Francisella tularensis ATP-dependent Clp protease proteolytic subunit (clpP) [A0Q6S9]

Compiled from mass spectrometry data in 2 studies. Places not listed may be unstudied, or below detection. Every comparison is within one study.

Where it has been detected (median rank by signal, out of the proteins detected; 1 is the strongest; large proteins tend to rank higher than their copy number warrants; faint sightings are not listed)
cultured cells [#160 of 1300 (1 study)]

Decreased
lpxD1 null mutant vs wild type, both at 18 °C [membrane-enriched fraction of Francisella tularensis subsp. novicida U112 cultures]: 2.2-fold (n=3)
lpxD1 null mutant vs wild type, both at 25 °C [membrane-enriched fraction of Francisella tularensis subsp. novicida U112 cultures]: 1.8-fold (n=3)